**CARB, Carbamoyl phosphate synthase arginine-specific large chain, chloroplastic, Arabidopsis thaliana**

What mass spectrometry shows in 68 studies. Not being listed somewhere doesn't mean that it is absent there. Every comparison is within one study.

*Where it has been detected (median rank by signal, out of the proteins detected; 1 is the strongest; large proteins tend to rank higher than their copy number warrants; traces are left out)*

- leaf epidermis; rank 110 of 3700 (1 study)
- leaf epidermis (Arabidopsis thaliana with Fusarium graminearum); rank 110 of 3600 (1 study)
- shoot; rank 350 of 4400 (5 studies, 330 to 1100)
- whole plant; rank 400 of 4600 (5 studies, 140 to 1700)
- root; rank 530 of 5700 (6 studies, 360 to 1000)
- cultured cells; rank 420 of 3500 (3 studies, 350 to 1200)
- seedling; rank 470 of 3900 (20 studies, middle half 300 to 670)
- seedling (Arabidopsis thaliana with Actinacidiphila cocklensis); rank 390 of 2400 (1 study)
- seedling (Arabidopsis thaliana with Actinacidiphila bryophytorum); rank 420 of 2400 (1 study)
- rosette; rank 450 of 2500 (5 studies, 350 to 590)
- cell suspension culture; rank 640 of 4800 (1 study)
- leaf; rank 470 of 2500 (15 studies, middle half 270 to 640)
- mature pollen; rank 630 of 3700 (1 study)
- embryo; rank 670 of 1900 (1 study)
- seed; rank 1400 of 7800 (1 study)
- dry seed; rank 1200 of 2800 (1 study)

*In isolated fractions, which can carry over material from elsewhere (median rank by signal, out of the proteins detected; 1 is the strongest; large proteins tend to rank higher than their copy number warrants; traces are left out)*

- cotyledon, soluble fraction; rank 83 of 1800 (1 study)
- leaf, ammonium sulfate fraction; rank 73 of 1300 (1 study)
- leaf, chloroplasts; rank 98 of 1400 (1 study)
- hypocotyl, cytosol; rank 250 of 2900 (1 study)
- cell suspension culture, soluble fraction; rank 660 of 6000 (1 study)
- seed, monosomes; rank 1100 of 6300 (1 study)
- seed, polysomes; rank 1400 of 5300 (1 study)

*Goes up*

- cold (5 °C, 7 days) at low light vs 20 °C at standard light, both with dexamethasone [leaves of hydroponically grown Arabidopsis thaliana Col-0 wild-type plants]: 3.5x
- 26 h vs 6 h after imbibition [seeds of Arabidopsis thaliana Col-0]: 2.4x (n=3)
- imbibed (48 h) vs after-ripened seeds, monosomal fraction [seeds of Arabidopsis thaliana accession Col-0]: 4x (n=3)
- imbibed (48 h) vs freshly harvested seeds, polysomal fraction [seeds of Arabidopsis thaliana accession Col-0]: 5.7x (n=3)
- 150 mM NaCl for 2 days vs untreated, in Col-0 [seedlings of Arabidopsis thaliana Col-0]: 1.5x (n=3)

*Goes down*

- 72 h vs 48 h after imbibition [seeds of Arabidopsis thaliana Col-0]: 2.5x (n=3)
- Cvi-0 vs Col-0, imbibed seeds, monosomal fraction [seeds of Arabidopsis thaliana accession Cvi-0 vs seeds of Arabidopsis thaliana accession Col-0]: 4.4x (n=3)
- Cvi-0 vs Col-0, imbibed seeds, polysomal fraction [seeds of Arabidopsis thaliana accession Cvi-0 vs seeds of Arabidopsis thaliana accession Col-0]: 3.9x (n=3)
- nitrogen starvation vs control with nitrogen, in atg5 knockout [Arabidopsis thaliana plants]: 1.9x (n=4)
- carbon starvation vs control with carbon, in atg7 knockout [Arabidopsis thaliana plants]: 1.5x (n=4)
- nitrogen starvation vs control with nitrogen, in atg7 knockout [Arabidopsis thaliana plants]: 2.3x (n=4)
- nitrogen starvation vs control with nitrogen, in atg8 nine-gene mutant [Arabidopsis thaliana plants]: 2x (n=4)

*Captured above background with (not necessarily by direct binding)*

- Tic22-TurboID vs no TurboID, Col-0, normal light [streptavidin pull-downs of biotinylated proteins from leaves of Arabidopsis thaliana plants]: 5.1x (n=3)
- Turbo-FMT pull-down vs Turbo-YFP pull-down [streptavidin pull-downs of biotinylated proteins from Arabidopsis thaliana seedlings]: 5.1x (n=3)